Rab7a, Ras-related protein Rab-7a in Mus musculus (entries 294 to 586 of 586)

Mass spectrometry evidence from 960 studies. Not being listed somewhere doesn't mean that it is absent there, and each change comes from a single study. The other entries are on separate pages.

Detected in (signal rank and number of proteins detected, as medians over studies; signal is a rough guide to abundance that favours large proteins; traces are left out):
  LLC cells; rank 760 of 5500 (1 study)
  MC3T3 cells; rank 230 of 480 (1 study)
  distal colon; rank 810 of 6000 (1 study)
  retinal progenitor cells; rank 720 of 4700 (1 study)
  proximal colon; rank 810 of 5900 (1 study)
  kidney medullary cells; rank 690 of 4200 (1 study)
  lymph node T cells; rank 900 of 7000 (1 study)
  heart; rank 650 of 3600 (35 studies, middle half 540 to 750)
  liver; rank 740 of 4500 (89 studies, middle half 540 to 870)
  kidney cortex; rank 460 of 1700 (2 studies, 440 to 480)
  lung tumor-derived cells; rank 470 of 1800 (1 study)
  iKras PDAC cells; rank 800 of 5100 (1 study)
  colonic mucus; rank 430 of 1500 (1 study)
  hematopoietic stem cells; rank 440 of 1500 (3 studies, 140 to 520)
  bone marrow stromal cells; rank 320 of 800 (1 study)
  lacrimal gland; rank 430 of 1500 (1 study)
  gastrocnemius muscle; rank 660 of 3400 (5 studies, 350 to 780)
  embryo head; rank 980 of 7400 (1 study)
  neural progenitor cells; rank 560 of 2400 (3 studies, 240 to 1300)
  extensor digitorum longus muscle; rank 670 of 3400 (2 studies, 550 to 790)
  primary hepatocytes; rank 810 of 4900 (2 studies, 420 to 1200)
  colon enterocytes; rank 450 of 1500 (1 study)
  tear fluid; rank 430 of 1300 (2 studies, 340 to 520)
  lens; rank 660 of 3100 (2 studies, 600 to 710)
  intestine; rank 920 of 6000 (4 studies, 370 to 1300)
  heart infarct border zone; rank 640 of 2900 (1 study)
  muscle-tendon junction; rank 700 of 3400 (1 study)
  lens fiber cells; rank 580 of 2300 (1 study)
  splenic CD4+ T cells; rank 500 of 1700 (1 study)
  induced regulatory T cells; rank 740 of 3800 (1 study)
  colon absorptive progenitor cells; rank 490 of 1600 (1 study)
  seminal vesicle; rank 290 of 560 (1 study)
  urine; rank 440 of 1300 (2 studies, 210 to 670)
  cecum; rank 810 of 4200 (1 study)
  ileum (Mus musculus with Schistosoma mansoni); rank 410 of 1100 (1 study)
  cortical projection neurons; rank 470 of 1400 (1 study)
  skeletal muscle; rank 720 of 3300 (15 studies, middle half 590 to 810)
  reticulocytes; rank 560 of 2000 (1 study)
  Purkinje cells; rank 650 of 2600 (1 study)
  intestinal crypts; rank 790 of 3800 (2 studies, 240 to 1300)
  soleus muscle; rank 840 of 4200 (7 studies, 560 to 1100)
  heart left ventricle; rank 650 of 2500 (8 studies, middle half 560 to 730)
  LSK hematopoietic stem and progenitor cells; rank 520 of 1500 (1 study)
  colon tuft cells; rank 380 of 830 (1 study)
  rectus femoris muscle; rank 690 of 2700 (1 study)
  small mesenteric artery; rank 450 of 1100 (1 study)
  MH22a cells; rank 1100 of 6300 (1 study)
  round spermatids; rank 1100 of 6100 (2 studies, 1000 to 1100)
  bone marrow inflammatory monocytes; rank 1100 of 6700 (1 study)
  colon secretory progenitor cells; rank 470 of 1100 (1 study)
  colon crypt stem cells; rank 560 of 1600 (1 study)
  cardiomyocytes; rank 600 of 1800 (3 studies, 230 to 780)
  cochlea; rank 520 of 1300 (1 study)
  flexor digitorum brevis muscle; rank 610 of 1700 (1 study)
  sperm; rank 980 of 4200 (3 studies, 710 to 1100)
  quadriceps muscle; rank 840 of 3100 (3 studies, 500 to 1000)
  E0771 cells; rank 1200 of 6000 (1 study)
  spleen T cells; rank 900 of 3300 (1 study)
  alveolar type 2 cells; rank 990 of 3700 (1 study)
  tibialis anterior muscle; rank 730 of 2000 (3 studies, 480 to 1300)
  ileum; rank 670 of 1600 (3 studies, 370 to 820)
  Th17 cells; rank 1200 of 4600 (2 studies, 430 to 1900)
  blood plasma; rank 570 of 1100 (3 studies, 530 to 730)
  cerebrospinal fluid; rank 760 of 1900 (4 studies, 560 to 1000)
  ascites; rank 680 of 1500 (2 studies, 550 to 810)
  gonadal white adipose tissue; rank 580 of 1000 (1 study)
  middle cerebral artery; rank 610 of 1100 (1 study)
  cone photoreceptors; rank 680 of 1100 (1 study)
  bronchoalveolar lavage fluid; rank 890 of 1900 (2 studies, 510 to 1300)
  rod photoreceptors; rank 670 of 1100 (1 study)
  skeletal muscle fibers; rank 840 of 1500 (3 studies, 360 to 1000)
  type II pneumocytes; rank 1100 of 1600 (1 study)

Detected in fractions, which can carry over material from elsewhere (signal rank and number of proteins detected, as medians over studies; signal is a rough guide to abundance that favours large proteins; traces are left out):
  bone marrow-derived macrophages, phagosomes; rank 7 of 2100 (1 study)
  small intestinal epithelial cells, membranes; rank 17 of 6400 (1 study)
  hepatic stellate cells, membranes; rank 17 of 3900 (1 study)
  mesothelial cells, membranes; rank 25 of 6000 (1 study)
  RAW264.7 cells, phagosomes; rank 22 of 2800 (1 study)
  B16-F1 cells, extracellular vesicles; rank 17 of 1500 (1 study)
  bone marrow, membranes; rank 44 of 8500 (1 study)
  B16-F10 cells, extracellular vesicles; rank 25 of 1400 (2 studies)
  B16-F1R2 cells, extracellular vesicles; rank 28 of 1500 (1 study)
  splenic dendritic cells, intracellular compartment; rank 29 of 1500 (1 study)
  splenic dendritic cells, plasma membrane; rank 42 of 1400 (1 study)
  brain microvessels, microvascular fragments; rank 120 of 9100 (1 study)
  bone marrow-derived dendritic cells, phagosomes; rank 84 of 2300 (1 study)
  4T1 cells, small extracellular vesicles; rank 120 of 3300 (2 studies, 100 to 140)
  E0771 LM2 cells, plasma membrane; rank 130 of 3300 (1 study)
  Melan-A cells, extracellular vesicles; rank 64 of 830 (1 study)
  COPI vesicles; rank 53 of 560 (1 study)
  dermal microvascular endothelial cells, extracellular vesicles; rank 130 of 3300 (1 study)
  dental epithelium, nucleus; rank 120 of 2000 (1 study)
  dental epithelium, cytoplasm; rank 77 of 790 (1 study)
  GT1-7 cells, light organelle pellet; rank 160 of 3500 (1 study)
  brain, amyloid plaques; rank 68 of 610 (1 study)
  C2C12 cells, cytoplasm; rank 240 of 6900 (1 study)
  brain endothelial cells, extracellular vesicles; rank 210 of 4900 (1 study)
  cortical neuron soma, soma; rank 230 of 5800 (1 study)
  T cells, extracellular vesicles; rank 76 of 620 (1 study)
  MIN6 cells, culture medium; rank 100 of 1100 (1 study)
  cortical neuron neurites, neurites; rank 210 of 4500 (1 study)
  brain and spinal cord, myelin; rank 210 of 4400 (1 study)
  embryonic fibroblasts, membranes; rank 200 of 3700 (1 study)
  prefrontal cortex, synaptic membranes; rank 180 of 3100 (1 study)
  T-cell blasts, T-cell immunological synaptosomes; rank 200 of 3300 (1 study)
  bone marrow-derived macrophages, extracellular vesicles; rank 99 of 830 (1 study)
  cerebral cortex, synaptosomes; rank 290 of 6400 (2 studies, 160 to 410)
  hippocampus, P2 membrane fraction; rank 190 of 2900 (1 study)
  bone marrow neutrophils, neutrophil extracellular traps; rank 240 of 4600 (1 study)
  striatum, synaptic membranes; rank 190 of 2700 (2 studies)
  cerebral cortex, synaptic membranes; rank 120 of 1100 (1 study)
  4T1 cells, microvesicles; rank 80 of 460 (1 study)
  hippocampus, synaptic membranes; rank 200 of 2900 (1 study)
  cerebral cortex, cytosol; rank 350 of 8200 (1 study)
  hippocampus, autophagic vesicles; rank 160 of 1800 (1 study)
  cerebellar neurons, axons; rank 130 of 1100 (1 study)
  MC3T3-E1 osteoblasts, extracellular vesicles; rank 100 of 650 (1 study)
  cortical neurons, membranes; rank 170 of 1900 (1 study)
  small intestinal epithelial cells, cytosol; rank 280 of 4900 (1 study)
  primary myoblasts, cytoplasm; rank 250 of 3800 (1 study)
  hippocampus, synaptosomes; rank 260 of 3900 (6 studies, 210 to 380)
  stem cells, chromatin; rank 280 of 4300 (1 study)
  hippocampus, cytosol; rank 380 of 7800 (1 study)
  cerebellum, synaptic membranes; rank 240 of 3000 (1 study)
  cortical neurons, axons; rank 150 of 1100 (1 study)
  cultured cancer cell lines, extracellular vesicles; rank 170 of 1400 (1 study)
  cerebral cortex, synaptoneurosomes; rank 340 of 5500 (2 studies, 280 to 400)
  brain, synaptoneurosomes; rank 300 of 4300 (1 study)
  kidney, extracted fraction; rank 220 of 2300 (1 study)
  heart, membranes; rank 300 of 3800 (2 studies, 260 to 350)
  HCA1 hepatocellular carcinoma cells, extracellular vesicles; rank 120 of 560 (1 study)
  T-cell blasts, exosomes; rank 280 of 3100 (1 study)
  GT1-7 cells, mitochondria; rank 300 of 3400 (1 study)
  striatum, synaptosomes; rank 450 of 7800 (1 study)
  C2C12 cells, extracellular vesicles; rank 120 of 540 (1 study)
  brain, myelin; rank 190 of 1300 (2 studies, 130 to 250)
  frontal cortex, synaptosomes; rank 290 of 3000 (1 study)
  retina, membranes; rank 270 of 2600 (2 studies, 150 to 390)
  sciatic nerve, myelin; rank 170 of 1000 (1 study)
  pancreas, soluble fraction; rank 340 of 4000 (1 study)
  bone marrow neutrophils, neutrophil extracellular traps (Mus musculus with SFTS virus); rank 360 of 4200 (1 study)
  J774 macrophages, light membranes; rank 310 of 3100 (1 study)
  tail tendon, soluble fraction; rank 290 of 2600 (1 study)
  Neuro-2a cells, soluble fraction; rank 200 of 1300 (1 study)
  forebrain, integral membranes; rank 270 of 1900 (1 study)
  kidney tubular epithelial cells, mitochondria; rank 230 of 1400 (1 study)
  pancreas, extracellular matrix-enriched fraction; rank 220 of 1200 (1 study)
  brain, synaptosomes; rank 280 of 1800 (1 study)
  4T1 cells, extracellular vesicles; rank 220 of 1100 (1 study)
  MIN6 cells, extracellular vesicles; rank 220 of 1100 (1 study)
  cancer-associated fibroblasts, culture medium; rank 390 of 3400 (1 study)
  lung, integral membranes; rank 310 of 2200 (1 study)
  cytotoxic T cells, extracellular vesicles; rank 220 of 1100 (2 studies, 140 to 310)
  neocortex, polysomes; rank 300 of 2000 (1 study)
  liver, cytoplasm; rank 570 of 6600 (1 study)
  brain, mitochondria; rank 340 of 2400 (3 studies, 250 to 550)
  spleen, integral membranes; rank 330 of 2200 (1 study)
  urinary bladder, integral membranes; rank 300 of 1800 (1 study)
  brain, extracellular vesicles; rank 290 of 1600 (4 studies, 93 to 320)
  inferior colliculus, synaptosome-enriched P2 fraction; rank 500 of 4700 (1 study)
  kidney, integral membranes; rank 310 of 1700 (1 study)
  intestinal organoids, mitochondria; rank 380 of 2700 (1 study)
  lung, nuclear extract; rank 640 of 7400 (1 study)
  MC3T3-E1 cells, matrix vesicles; rank 300 of 1600 (1 study)
  striatum synaptosomes, synaptosomes; rank 380 of 2500 (1 study)
  cortical cultures, culture medium; rank 380 of 2500 (1 study)
  lung, soluble fraction; rank 340 of 1900 (1 study)
  cortical cultures, culture medium (Mus musculus with Human alphaherpesvirus 1); rank 400 of 2600 (1 study)
  intestine, integral membranes; rank 360 of 1900 (1 study)
  RAW264.7 cells, exosomes; rank 230 of 790 (1 study)
  embryonic stem cells, nuclear extract; rank 520 of 3800 (1 study)
  3T3-J2 fibroblasts, culture medium; rank 280 of 1100 (1 study)
  lung, insoluble fraction; rank 370 of 2000 (1 study)
  hepatic stellate cells, cytosol; rank 470 of 3100 (1 study)
  fibroblasts, culture medium; rank 370 of 1900 (2 studies, 150 to 590)
  synaptosomes; rank 400 of 2300 (2 studies, 360 to 450)
  neocortex, 80S ribosomes; rank 400 of 2200 (1 study)
  brain, membranes; rank 540 of 3900 (3 studies, 320 to 720)
  brown adipocytes, mitochondria; rank 500 of 3200 (1 study)
  heart, mitochondria; rank 350 of 1500 (4 studies, 240 to 600)
  induced regulatory T cells, cell surface; rank 430 of 2400 (1 study)
  liver, mitochondria; rank 450 of 2600 (2 studies, 370 to 540)
  heart left ventricle, soluble fraction; rank 660 of 5500 (1 study)
  heart, integral membranes; rank 290 of 1100 (1 study)
  spinal cord, insoluble fraction; rank 560 of 3800 (1 study)
  Engelbreth-Holm-Swarm sarcoma, extracellular matrix; rank 370 of 1600 (1 study)
  skeletal muscle, soluble fraction; rank 500 of 3100 (1 study)
  hippocampus, FACS-sorted mossy fiber synaptosomes; rank 450 of 2400 (1 study)
  gastrocnemius muscle, soluble fraction; rank 610 of 4300 (1 study)
  lung, extracellular vesicles; rank 480 of 2600 (1 study)
  embryonic stem cells, cell surface; rank 300 of 1000 (1 study)
  embryonic fibroblasts, chromatin gradient fraction 4; rank 400 of 1900 (1 study)
  kidney, nuclear extract; rank 790 of 7200 (1 study)
  mesothelial cells, cytosol; rank 610 of 4200 (1 study)
  retina outer nuclear layer, outer nuclear layer; rank 530 of 3200 (1 study)
  retina photoreceptor segments, photoreceptor segments; rank 530 of 3000 (1 study)
  bone marrow, cytoplasm; rank 820 of 7300 (1 study)
  C2C12 cells, nucleus; rank 730 of 5800 (1 study)
  tail tendon, high salt/SDS extract; rank 330 of 1100 (1 study)
  brown adipose tissue, mitochondria; rank 390 of 1500 (3 studies, 190 to 450)
  TKE2 cells, extracellular vesicles; rank 350 of 1200 (1 study)
  embryonic stem cells, cytosol; rank 600 of 3300 (1 study)
  gonadal white adipocytes, culture medium; rank 900 of 6900 (1 study)
  embryonic fibroblasts, chromatin gradient fraction 2; rank 480 of 1900 (1 study)
  astrocytes, culture medium; rank 670 of 3400 (1 study)
  iKras PDAC cells, OOPS organic phase; rank 650 of 2600 (1 study)
  embryonic stem cells, nucleus; rank 960 of 5400 (2 studies, 950 to 970)
  9091 pancreatic cancer cells, culture medium; rank 700 of 2700 (1 study)
  pluripotent stem cells, chromatin; rank 1000 of 5600 (1 study)
  primary hepatocytes, insoluble fraction; rank 640 of 2200 (1 study)
  liver, extracellular matrix; rank 750 of 2800 (1 study)
  liver, nuclear extract; rank 1200 of 6500 (1 study)
  liver, membranes; rank 880 of 3500 (1 study)
  embryonic stem cells, chromatin; rank 1600 of 6100 (2 studies, 1300 to 2000)

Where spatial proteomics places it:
  endoplasmic reticulum (UniProt gives cytoplasmic vesicle and phagosome membrane); cortical neurons

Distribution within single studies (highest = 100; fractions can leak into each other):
  2-cell embryo 100, metaphase II oocytes 90, 1-cell embryo 79, 4-cell embryo 74, down to morula 28
  lung 100, spleen 85, kidney 66, thymus 26
  4-cell embryo 100, late 2-cell embryo 95, MII oocytes 78, late 1-cell embryo 69, down to blastocyst 38
  cultured microglia 100, BV-2 cells 55, microglia 36
  lung 100, brain 82, subcutaneous white adipose tissue 82, gonadal adipose tissue 75, down to skeletal muscle 24
  fractions of 4T1 cells: small extracellular vesicles 100, large extracellular vesicles 69, 2800 g pellet 67, blebbisomes 54, down to motile vesicles 32

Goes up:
  high-fat diet vs normal chow diet, in aorta arch of adult male Ldlr-/- mice: 1.5-fold (n=5)
  angiotensin II infusion vs saline, in aorta segments of adult male Ldlr-/- mice: 1.6-fold (n=48)
  high-fat diet vs regular chow diet, 6 months, in aorta of Ldlr-deficient mice: 2.7-fold (n=4)
  amyloid plaques of APPPS1-21 mice vs regions of non-transgenic littermates, in laser-microdissected brain tissue regions of mice: 1.8-fold (n=6)
  LPS (48 h) vs unchallenged, wild type mice, in bronchoalveolar lavage fluid of mice: 2.7-fold
  LPS (48 h) vs unchallenged, mannose receptor knockout mice, in bronchoalveolar lavage fluid of mice: 2.3-fold
  cold (6 °C) for 7 days vs thermoneutrality (30 °C), in crude mitochondrial fraction from brown adipose tissue of adult mice: 1.9-fold (n=3)
  CYLD-deficient vs wild-type, day 3 of reprogramming, in mouse embryonic fibroblasts and early iPSC colonies during reprogramming with Yamanaka factors: 1.7-fold (n=3)
  Ssbp1 knockout vs control, in ultrapure mitochondria isolated from hearts of 17-week-old mice: 2-fold (n=5)
  day 4 neutrophils vs day 0 progenitors, control cells, in neutrophils differentiated from mouse Hoxb8 cells for 4 days vs mouse Hoxb8 cell-derived progenitors, before differentiation: 3.3-fold (n=3)
  DEN-induced tumor vs saline-treated liver, in mitochondria isolated from liver of adult C3H/HeJ mice: 1.8-fold (n=8)
  high-fat diet vs regular chow diet, 6 months, in liver of Ldlr-deficient mice: 1.6-fold (n=6)
  osmotic stress (sucrose 450 mosm/L, 24 h) vs control medium, both mock transfected, in mouse embryonic fibroblast (MEF) cells: 2.5-fold (n=5)
  osmotic stress (sucrose 450 mosm/L, 24 h) vs control medium, both Bpgm knockdown, in mouse embryonic fibroblast (MEF) cells: 2.5-fold (n=5)
  lean-mouse adipocyte EVs (SEC) vs vehicle, in SILAC heavy-labelled mouse MIN6 insulinoma cells: 1.5-fold (n=4)
  E15.5 vs E14, in neocortex lysate of CD-1 mice: 1.6-fold (n=3)
  postnatal day 5 vs day 2, in oocytes isolated from mouse ovaries: 2.3-fold (n=6)
  postnatal day 10 vs day 5, in oocytes isolated from mouse ovaries: 1.6-fold (n=6)
  postnatal day 15 vs day 10, in oocytes isolated from mouse ovaries: 2.8-fold (n=6)
  beta-cell Vps41 knockout vs floxed control, in pancreatic islets of female mice: 1.6-fold (n=3)
  IFN-γ activation vs resting, in phagosomes isolated from RAW264.7 mouse macrophages: 1.8-fold (n=3)
  Mycobacterium abscessus infection vs uninfected, in microvesicles isolated from culture medium of mouse RAW 264.7 macrophages: 1.6-fold (n=3)
  human aromatase overexpression (AROM+) vs wild type, in testis of 11-month-old male mice: 2.6-fold (n=3)

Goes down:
  low-quality vs standard-quality feeder layer, medium at 6 h, in conditioned medium of lethally irradiated mouse 3T3-J2 fibroblast feeder cells: 2.3-fold (n=3)
  blastocyst vs full-grown oocyte, in blastocysts from C57BL/6J female x PWK/PhJ male mice, cultured in vitro from 8-cell embryos vs full-grown oocytes of C57BL/6J female mice: 1.9-fold (n=2)
  PGN4.9 nanoadjuvant vs no nanoadjuvant, in IL-4-polarised macrophages, in bone marrow-derived macrophages from C57BL/6 mice differentiated in culture with M-CSF: 1.7-fold (n=3)
  day 3 vs day 0 of reprogramming, wild-type, in mouse embryonic fibroblasts and early iPSC colonies during reprogramming with Yamanaka factors: 1.6-fold (n=3)
  day 3 vs day 0 of reprogramming, CYLD-deficient, in mouse embryonic fibroblasts and early iPSC colonies during reprogramming with Yamanaka factors: 1.6-fold (n=3)
  serum/LIF steady state vs 2iL ground state, in mouse E14Tg2a embryonic stem cells: 1.5-fold (n=3)
  LPS (24 h) vs untreated, in MARCKS knockout cells, in immortalized mouse macrophages with CRISPR MARCKS knockout: 1.5-fold (n=3)
  4F mini-oocytes (day 21) vs in vivo fully grown oocytes, in oocyte-like cells (mini-oocytes) induced in culture from mouse embryonic stem cells vs fully grown oocytes collected from ovaries of mice: 3-fold (n=3)
  8F mini-oocytes (day 21) vs in vivo fully grown oocytes, in oocyte-like cells (mini-oocytes) induced in culture from mouse embryonic stem cells vs fully grown oocytes collected from ovaries of mice: 2.1-fold (n=3)
  morula vs 8-cell embryo, in mouse oocytes and pre-implantation embryos, zona pellucida removed: 2.2-fold (n=2)
  p300/CBP double knockout (day 5) vs wild type, in tibialis anterior skeletal muscle of adult mice: 1.5-fold (n=3)

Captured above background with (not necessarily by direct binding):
  FZD4-BioID pull-down vs GFP-BioID pull-down, in streptavidin pull-downs of V5-FZD4-BioID from mouse bEnd.3 brain endothelial cells vs streptavidin pull-downs of GFP-BioID from mouse bEnd.3 brain endothelial cells: 2.5-fold (n=2)
  TurboID-expressing cells vs untransduced cells, both with biotin and PBS, in streptavidin pull-downs of biotinylated proteins from BV-2 mouse microglia expressing TurboID alone vs streptavidin pull-downs of biotinylated proteins from untransduced BV-2 mouse microglia: 2.7-fold (n=3)
  CD5-OST pull-down vs wild-type control pull-down, not stimulated, in Strep-Tactin pull-downs from short-term expanded primary CD4+ T cells of mice: 5.2-fold (n=3)
  CD5-OST pull-down vs wild-type control pull-down, anti-CD3 and anti-CD4 stimulation for 30 s, in Strep-Tactin pull-downs from short-term expanded primary CD4+ T cells of mice: 7.3-fold (n=3)
  CD5-OST pull-down vs wild-type control pull-down, anti-CD3 and anti-CD4 stimulation for 120 s, in Strep-Tactin pull-downs from short-term expanded primary CD4+ T cells of mice: 8.1-fold (n=3)
  CD5-OST pull-down vs wild-type control pull-down, anti-CD3 and anti-CD4 stimulation for 300 s, in Strep-Tactin pull-downs from short-term expanded primary CD4+ T cells of mice: 8-fold (n=3)
  CD5-OST pull-down vs wild-type control pull-down, pervanadate for 300 s, in Strep-Tactin pull-downs from short-term expanded primary CD4+ T cells of mice: 11-fold (n=3)
  CD2-OST pull-down vs untagged wild-type control, non-stimulated, in Strep-Tactin pull-downs from primary CD4+ T cells of mice: 2.2-fold (n=3)
  LysoTag lysosome IP vs mock IP, in anti-HA pull-downs from homozygous VPS35 D620N knock-in mouse embryonic fibroblasts: 6.5-fold (n=6)
  BirA*-LSD1 pull-down vs BirA*-NLS, before retinoic acid, in streptavidin pull-downs from mouse embryonic stem cells stably expressing BirA* fusion proteins: 3-fold (n=4)
  EU-labelled vs no-EU control, 2 h of NANOG degradation, in EU-RNA click-chemistry pull-downs from mouse embryonic stem cells: quantified only in EU 2 h (n=3)
  cilia-targeted BioID2 vs BioID2 alone, in Dlg1 knockout cells, in streptavidin pull-downs from mouse IMCD3 cells expressing BioID2 fusion constructs: 2.3-fold (n=6, technical repeats)
  APEX2 labeling vs APEX2-negative control, in streptavidin pull-downs from medial forebrain bundle of adult mice with APEX2 expressed in dopaminergic neurons: 8.3-fold (n=4)
  TMEM192-3xHA anti-HA LysoIP vs untagged background, cells expressing human APOE3, in anti-HA lysosome immunoprecipitates from mouse Neuro-2a neuroblastoma cells: 10-fold (n=3)
  TMEM192-3xHA anti-HA LysoIP vs untagged background, cells expressing human APOE4, in anti-HA lysosome immunoprecipitates from mouse Neuro-2a neuroblastoma cells: 7.7-fold (n=3)
  APEX2 labeling vs APEX2-negative control, in streptavidin pull-downs from ventral midbrain of adult mice with APEX2 expressed in dopaminergic neurons: 9.6-fold (n=4)

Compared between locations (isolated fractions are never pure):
  MoVes vs small EVs, in extracellular vesicles from mouse 4T1 breast cancer cells: 2.7-fold lower (n=3)
  MoVes vs large EVs, in extracellular vesicles from mouse 4T1 breast cancer cells: 2.5-fold lower (n=3)
  amyloid plaques vs adjacent tissue, in APPPS1-21 mice, in laser-microdissected brain tissue regions of mice: 1.8-fold higher (n=6)
  brain capillary fraction vs whole brain lysate, in Mus musculus: 2.2-fold lower (n=4)
  GFP-positive interneurons vs GFP-negative cells, both from sham mice, in Mus musculus: 1.7-fold higher (n=6)
  GFP-positive interneurons vs GFP-negative cells, both sham, in Mus musculus: 1.5-fold lower (n=6)
  kidney vs liver, ZT4, in Mus musculus nuclear extract: 1.8-fold higher (n=3)
  liver vs brain, in Mus musculus: 1.6-fold lower (n=2)
  pericentric heterochromatin vs whole nuclei, liver, in Mus musculus liver: quantified only in liver nuclei (n=3)
  liver vs brain, in Mus musculus: 1.3-fold lower (n=2)
  lung vs liver, in Mus musculus membranes: 5.3-fold higher (n=3)
  lung vs liver, ZT7, in Mus musculus nuclear extract: 3-fold higher (n=3)
  type IIb vs type I fibers, in myosin-heavy-chain-immunolabeled, laser-microdissected skeletal muscle fibers from soleus and tibialis anterior of wild-type mice: 1.5-fold higher (n=15)
  TIS vs parental cell lysate, in Mus musculus T-cell blasts: 4-fold higher (n=3)
  exosomes vs parental cell lysate, in Mus musculus T-cell blasts: 3.7-fold higher (n=3)
  TIS vs parental cell lysate, in Mus musculus T-cell blasts: 3.1-fold higher (n=3)
  exosomes vs parental cell lysate, in Mus musculus T-cell blasts: 6.2-fold higher (n=3)
  telencephalon vs cerebellum, in Mus musculus: 1.3-fold higher (n=4)
  thymus vs spleen, in Mus musculus: 3.7-fold lower (n=3)

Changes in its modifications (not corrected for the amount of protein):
  S72 phosphorylation (P51150): 0.5 mM adenine (24 h) vs vehicle, in immortalised PER2::LUC mouse embryonic fibroblasts: 2.2-fold higher (n=4)
  S72 phosphorylation (P51149): 4OHT induction of cRAF-ErT2 (2 h) vs non-induced, both with DMSO, in Erk1-knockout, Erk2-null mouse embryonic stem cells expressing analogue-sensitive Erk2 Q103A and inducible cRAF-ErT2: 1.5-fold lower (n=3)
  S72 phosphorylation (P51150): Fgfr2 lacking exon 18 overexpression vs GFP, in mouse NMuMG mammary epithelial cells stably expressing the indicated construct: 3.8-fold higher (n=4)
  S72 phosphorylation (P51150): Fgfr2 lacking exon 18 vs full-length Fgfr2, in mouse NMuMG mammary epithelial cells stably expressing the indicated construct: 2.3-fold higher (n=4)